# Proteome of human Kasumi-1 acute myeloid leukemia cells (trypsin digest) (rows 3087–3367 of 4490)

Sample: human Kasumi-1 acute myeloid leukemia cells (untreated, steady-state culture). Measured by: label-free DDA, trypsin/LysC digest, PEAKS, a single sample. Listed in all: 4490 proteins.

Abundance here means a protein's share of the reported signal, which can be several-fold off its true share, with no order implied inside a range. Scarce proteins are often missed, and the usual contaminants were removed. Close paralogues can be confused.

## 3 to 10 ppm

| Symbol | Description |
| --- | --- |
| ABCD1 | ATP-binding cassette sub-family D member 1 |
| ACTR8 | Actin-related protein 8 |
| ADA2 | Adenosine deaminase 2 |
| AGAP2 | Arf-GAP with GTPase, ANK repeat and PH domain-containing protein 2 |
| AMFR | E3 ubiquitin-protein ligase AMFR |
| ANO6 | Anoctamin-6 |
| AP3D1 | AP-3 complex subunit delta-1 |
| AP4S1 | AP-4 complex subunit sigma-1 |
| APOOL | MICOS complex subunit MIC27 |
| ARHGAP11A | Rho GTPase-activating protein 11A |
| ARHGAP35 | Rho GTPase-activating protein 35 |
| ARL6IP4 | ADP-ribosylation factor-like protein 6-interacting protein 4 |
| ARMC8 | Armadillo repeat-containing protein 8 |
| ARSB | Arylsulfatase B |
| ASCC3 | Activating signal cointegrator 1 complex subunit 3 |
| ATL2 | Atlastin-2 |
| BCAM | Basal cell adhesion molecule |
| BCL7B | B-cell CLL/lymphoma 7 protein family member B |
| BIRC2 | Baculoviral IAP repeat-containing protein 2 |
| BRCC3 | Lys-63-specific deubiquitinase BRCC36 |
| C11orf54 | Ester hydrolase C11orf54 |
| C11orf98 | Uncharacterized protein C11orf98 |
| C19orf25 | UPF0449 protein C19orf25 |
| CACTIN | Splicing factor Cactin |
| CASP6 | Caspase-6 |
| CD2BP2 | CD2 antigen cytoplasmic tail-binding protein 2 |
| CD96 | T-cell surface protein tactile |
| CDK5RAP3 | CDK5 regulatory subunit-associated protein 3 |
| CEP85 | Centrosomal protein of 85 kDa |
| CIB1 | Calcium and integrin-binding protein 1 |
| CNK3/IPCEF1 | CNK3/IPCEF1 fusion protein |
| CNOT2 | CCR4-NOT transcription complex subunit 2 |
| CNOT4 | CCR4-NOT transcription complex subunit 4 |
| CNOT6L | CCR4-NOT transcription complex subunit 6-like |
| CNOT7 | CCR4-NOT transcription complex subunit 7 |
| COG7 | Conserved oligomeric Golgi complex subunit 7 |
| COX7A2L | Cytochrome c oxidase subunit 7A2-like, mitochondrial |
| CREB1 | Cyclic AMP-responsive element-binding protein 1 |
| CRIPT | Cysteine-rich PDZ-binding protein |
| CRTAP | Cartilage-associated protein |
| CTPS2 | CTP synthase 2 |
| CTSS | Cathepsin S |
| CWC22 | Pre-mRNA-splicing factor CWC22 homolog |
| CYBA | Cytochrome b-245 light chain |
| CYTH1 | Cytohesin-1 |
| DBT | Lipoamide acyltransferase component of branched-chain alpha-keto acid dehydrogenase complex, mitochondrial |
| DDX60 | Probable ATP-dependent RNA helicase DDX60 |
| DHX38 | Pre-mRNA-splicing factor ATP-dependent RNA helicase PRP16 |
| DHX57 | Putative ATP-dependent RNA helicase DHX57 |
| DMAP1 | DNA methyltransferase 1-associated protein 1 |
| DNAJC11 | DnaJ homolog subfamily C member 11 |
| DNAJC12 | DnaJ homolog subfamily C member 12 |
| DNLZ | DNL-type zinc finger protein |
| DOK2 | Docking protein 2 |
| DTL | Denticleless protein homolog |
| DVL3 | Segment polarity protein dishevelled homolog DVL-3 |
| EIF2D | Eukaryotic translation initiation factor 2D |
| ELP5 | Elongator complex protein 5 |
| ENAH | Protein enabled homolog |
| ENDOG | Endonuclease G, mitochondrial |
| ENO3 | Beta-enolase |
| EP300 | Histone acetyltransferase p300 |
| ERI1 | 3'-5' exoribonuclease 1 |
| ESYT2 | Extended synaptotagmin-2 |
| FAM210A | Protein FAM210A |
| FAM221A | Protein FAM221A |
| FBRSL1 | Fibrosin-1-like protein |
| FCGR1A | High affinity immunoglobulin gamma Fc receptor I |
| FCHO1 | F-BAR domain only protein 1 |
| FHL3 | Four and a half LIM domains protein 3 |
| FIS1 | Mitochondrial fission 1 protein |
| FKBP15 | FK506-binding protein 15 |
| FOXJ3 | Forkhead box protein J3 |
| FXR2 | RNA-binding protein FXR2 |
| GABPB1 | GA-binding protein subunit beta-1 |
| GATB | Glutamyl-tRNA(Gln) amidotransferase subunit B, mitochondrial |
| GINS1 | DNA replication complex GINS protein PSF1 |
| GIPC1 | PDZ domain-containing protein GIPC1 |
| GK | Glycerol kinase |
| GOLGA7 | Golgin subfamily A member 7 |
| GPD1L | Glycerol-3-phosphate dehydrogenase 1-like protein |
| GRSF1 | G-rich sequence factor 1 |
| GTF3C3 | General transcription factor 3C polypeptide 3 |
| GUF1 | Translation factor GUF1, mitochondrial |
| HDLBP | Vigilin |
| HEATR6 | HEAT repeat-containing protein 6 |
| HECTD3 | E3 ubiquitin-protein ligase HECTD3 |
| HELZ | Probable helicase with zinc finger domain |
| HERC1 | Probable E3 ubiquitin-protein ligase HERC1 |
| HIRA | Protein HIRA |
| HLA-E | HLA class I histocompatibility antigen, alpha chain E |
| HMGA2 | High mobility group protein HMGI-C |
| HMGN2 | Non-histone chromosomal protein HMG-17 |
| HNRNPR | Heterogeneous nuclear ribonucleoprotein R |
| HTT | Huntingtin |
| ICAM2 | Intercellular adhesion molecule 2 |
| IFT122 | Intraflagellar transport protein 122 homolog |
| IFT27 | Intraflagellar transport protein 27 homolog |
| IKBKB | Inhibitor of nuclear factor kappa-B kinase subunit beta |
| INCENP | Inner centromere protein |
| INTS7 | Integrator complex subunit 7 |
| IRAK3 | Interleukin-1 receptor-associated kinase 3 |
| IRF2BP2 | Interferon regulatory factor 2-binding protein 2 |
| KANSL3 | KAT8 regulatory NSL complex subunit 3 |
| KHDC4 | KH homology domain-containing protein 4 |
| KIFBP | KIF-binding protein |
| KLF16 | Krueppel-like factor 16 |
| KLHDC3 | Kelch domain-containing protein 3 |
| KNOP1 | Lysine-rich nucleolar protein 1 |
| KRT8 | Keratin, type II cytoskeletal 8 |
| LAS1L | Ribosomal biogenesis protein LAS1L |
| LRP6 | Low-density lipoprotein receptor-related protein 6 |
| LRRC57 | Leucine-rich repeat-containing protein 57 |
| LRRC8A | Volume-regulated anion channel subunit LRRC8A |
| LRRC8D | Volume-regulated anion channel subunit LRRC8D |
| MCM3AP | Germinal-center associated nuclear protein |
| MEAF6 | Chromatin modification-related protein MEAF6 |
| MED21 | Mediator of RNA polymerase II transcription subunit 21 |
| MED24 | Mediator of RNA polymerase II transcription subunit 24 |
| MFN2 | Mitofusin-2 |
| MKLN1 | Muskelin |
| MLLT1 | Protein ENL |
| MLLT10 | Protein AF-10 |
| MMS19 | MMS19 nucleotide excision repair protein homolog |
| MORC2 | ATPase MORC2 |
| MORF4L2 | Mortality factor 4-like protein 2 |
| MPC2 | Mitochondrial pyruvate carrier 2 |
| MPDU1 | Mannose-P-dolichol utilization defect 1 protein |
| MPHOSPH8 | M-phase phosphoprotein 8 |
| MRE11 | Double-strand break repair protein MRE11 |
| MRPL32 | Large ribosomal subunit protein bL32m |
| MRPL44 | Large ribosomal subunit protein mL44 |
| MRPS11 | Small ribosomal subunit protein uS11m |
| MRRF | Ribosome-recycling factor, mitochondrial |
| MSRB2 | Methionine-R-sulfoxide reductase B2, mitochondrial |
| MXRA7 | Matrix-remodeling-associated protein 7 |
| MYADM | Myeloid-associated differentiation marker |
| MYL6 | Myosin light polypeptide 6 |
| MYL6B | Myosin light chain 6B |
| MYO18A | Unconventional myosin-XVIIIa |
| NACC1 | Nucleus accumbens-associated protein 1 |
| NCAPH | Condensin complex subunit 2 |
| NCEH1 | Neutral cholesterol ester hydrolase 1 |
| NCK2 | Cytoplasmic protein NCK2 |
| NCLN | BOS complex subunit NCLN |
| NDUFAF4 | NADH dehydrogenase [ubiquinone] 1 alpha subcomplex assembly factor 4 |
| NEDD1 | Protein NEDD1 |
| NFIC | Nuclear factor 1 C-type |
| NGLY1 | Peptide-N(4)-(N-acetyl-beta-glucosaminyl)asparagine amidase |
| NHLRC2 | NHL repeat-containing protein 2 |
| NIPSNAP3A | Protein NipSnap homolog 3A |
| NLRX1 | NLR family member X1 |
| NOP16 | Nucleolar protein 16 |
| NPR3 | Atrial natriuretic peptide receptor 3 |
| NQO1 | NAD(P)H dehydrogenase [quinone] 1 |
| NSRP1 | Nuclear speckle splicing regulatory protein 1 |
| NT5C3A | Cytosolic 5'-nucleotidase 3A |
| NTHL1 | Endonuclease III-like protein 1 |
| NTPCR | Cancer-related nucleoside-triphosphatase |
| NUCB1 | Nucleobindin-1 |
| NUDT15 | Nucleotide triphosphate diphosphatase NUDT15 |
| NUDT19 | Acyl-coenzyme A diphosphatase NUDT19 |
| ORC4 | Origin recognition complex subunit 4 |
| OS9 | Protein OS-9 |
| OXNAD1 | Oxidoreductase NAD-binding domain-containing protein 1 |
| PARVB | Beta-parvin |
| PDCD2L | Programmed cell death protein 2-like |
| PDE6D | Retinal rod rhodopsin-sensitive cGMP 3',5'-cyclic phosphodiesterase subunit delta |
| PIN1 | Peptidyl-prolyl cis-trans isomerase NIMA-interacting 1 |
| PM20D2 | Xaa-Arg dipeptidase |
| PNKP | Bifunctional polynucleotide phosphatase/kinase |
| POLR2D | DNA-directed RNA polymerase II subunit RPB4 |
| POLR2I | DNA-directed RNA polymerase II subunit RPB9 |
| POMP | Proteasome maturation protein |
| PPIL1 | Peptidyl-prolyl cis-trans isomerase-like 1 |
| PPP1R21 | Protein phosphatase 1 regulatory subunit 21 |
| PPP6C | Serine/threonine-protein phosphatase 6 catalytic subunit |
| PQBP1 | Polyglutamine-binding protein 1 |
| PRKD2 | Serine/threonine-protein kinase D2 |
| PRPF38B | Pre-mRNA-splicing factor 38B |
| PRRC2A | Protein PRRC2A |
| PRSS21 | Testisin |
| PTCD1 | Pentatricopeptide repeat-containing protein 1, mitochondrial |
| PTPMT1 | Phosphatidylglycerophosphatase and protein-tyrosine phosphatase 1 |
| PUDP | Pseudouridine-5'-phosphatase |
| PUM2 | Pumilio homolog 2 |
| PURA | Transcriptional activator protein Pur-alpha |
| PUS7L | Pseudouridylate synthase PUS7L |
| RAB4A | Ras-related protein Rab-4A |
| RABEP1 | Rab GTPase-binding effector protein 1 |
| RABGAP1 | Rab GTPase-activating protein 1 |
| RAD54L2 | Helicase ARIP4 |
| RAI14 | Ankycorbin |
| RALA | Ras-related protein Ral-A |
| RALY | RNA-binding protein Raly |
| RAP2B | Ras-related protein Rap-2b |
| RBBP4 | Histone-binding protein RBBP4 |
| RBM10 | RNA-binding protein 10 |
| RBM15B | Putative RNA-binding protein 15B |
| RBMXL1 | RNA binding motif protein, X-linked-like-1 |
| RCOR3 | REST corepressor 3 |
| REL | Proto-oncogene c-Rel |
| RHBDF2 | Inactive rhomboid protein 2 |
| RHOF | Rho-related GTP-binding protein RhoF |
| RNF31 | E3 ubiquitin-protein ligase RNF31 |
| RNGTT | mRNA-capping enzyme |
| RP2 | Protein XRP2 |
| RPS6KA5 | Ribosomal protein S6 kinase alpha-5 |
| RPUSD2 | Pseudouridylate synthase RPUSD2 |
| SBF1 | Myotubularin-related protein 5 |
| SCYL2 | SCY1-like protein 2 |
| SEC22A | Vesicle-trafficking protein SEC22a |
| SEMA4B | Semaphorin-4B |
| SETDB1 | Histone-lysine N-methyltransferase SETDB1 |
| SF1 | Splicing factor 1 |
| SH3BP1 | SH3 domain-binding protein 1 |
| SH3GL1 | Endophilin-A2 |
| SIRT6 | NAD-dependent protein deacylase sirtuin-6 |
| SLC25A20 | Mitochondrial carnitine/acylcarnitine carrier protein |
| SLC25A40 | Mitochondrial glutathione transporter SLC25A40 |
| SLC25A6 | ADP/ATP translocase 3 |
| SLC35F6 | Solute carrier family 35 member F6 |
| SMARCD1 | SWI/SNF-related matrix-associated actin-dependent regulator of chromatin subfamily D member 1 |
| SNF8 | Vacuolar-sorting protein SNF8 |
| SPC24 | Kinetochore protein Spc24 |
| SPC25 | Kinetochore protein Spc25 |
| SPIN1 | Spindlin-1 |
| SPIN2A | Spindlin-2A |
| SPIN2B | Spindlin-2B |
| SPINT2 | Kunitz-type protease inhibitor 2 |
| SREK1 | Splicing regulatory glutamine/lysine-rich protein 1 |
| STK39 | STE20/SPS1-related proline-alanine-rich protein kinase |
| STX10 | Syntaxin-10 |
| STXBP5 | Syntaxin-binding protein 5 |
| TADA1 | Transcriptional adapter 1 |
| TAF6L | TAF6-like RNA polymerase II p300/CBP-associated factor-associated factor 65 kDa subunit 6L |
| TAOK1 | Serine/threonine-protein kinase TAO1 |
| TBC1D24 | TBC1 domain family member 24 |
| TEC | Tyrosine-protein kinase Tec |
| TEX264 | Testis-expressed protein 264 |
| TFIP11 | Tuftelin-interacting protein 11 |
| THUMPD1 | THUMP domain-containing protein 1 |
| TMED5 | Transmembrane emp24 domain-containing protein 5 |
| TMEM131 | Transmembrane protein 131 |
| TMEM209 | Transmembrane protein 209 |
| TMEM41B | Transmembrane protein 41B |
| TMPPE | Transmembrane protein with metallophosphoesterase domain |
| TOE1 | Target of EGR1 protein 1 |
| TPMT | Thiopurine S-methyltransferase |
| TRAF2 | TNF receptor-associated factor 2 |
| TRAPPC5 | Trafficking protein particle complex subunit 5 |
| TRAPPC9 | Trafficking protein particle complex subunit 9 |
| TRIM27 | Zinc finger protein RFP |
| TRUB2 | Pseudouridylate synthase TRUB2, mitochondrial |
| TSEN34 | tRNA-splicing endonuclease subunit Sen34 |
| TSNARE1 | t-SNARE domain-containing protein 1 |
| TSPAN31 | Tetraspanin-31 |
| TSSC4 | U5 small nuclear ribonucleoprotein TSSC4 |
| TTF2 | Transcription termination factor 2 |
| TTI2 | TELO2-interacting protein 2 |
| UNC119B | Protein unc-119 homolog B |
| UNCX | Homeobox protein unc-4 homolog |
| UQCC3 | Ubiquinol-cytochrome-c reductase complex assembly factor 3 |
| UQCR10 | Cytochrome b-c1 complex subunit 9 |
| UTP11 | Probable U3 small nucleolar RNA-associated protein 11 |
| VAMP3 | Vesicle-associated membrane protein 3 |
| VARS2 | Valine--tRNA ligase, mitochondrial |
| VMP1 | Vacuole membrane protein 1 |
| VPS39 | Vam6/Vps39-like protein |
| VPS8 | Vacuolar protein sorting-associated protein 8 homolog |
| VTA1 | Vacuolar protein sorting-associated protein VTA1 homolog |
| WDR35 | WD repeat-containing protein 35 |
| WDR48 | WD repeat-containing protein 48 |
| WDR6 | tRNA (34-2'-O)-methyltransferase regulator WDR6 |
| WIZ | Protein Wiz |
| ZC3H7A | Zinc finger CCCH domain-containing protein 7A |
| ZC3HC1 | Zinc finger C3HC-type protein 1 |
| ZMAT2 | Zinc finger matrin-type protein 2 |
| ZNF148 | Zinc finger protein 148 |
| ZNF787 | Zinc finger protein 787 |
| ZZZ3 | ZZ-type zinc finger-containing protein 3 |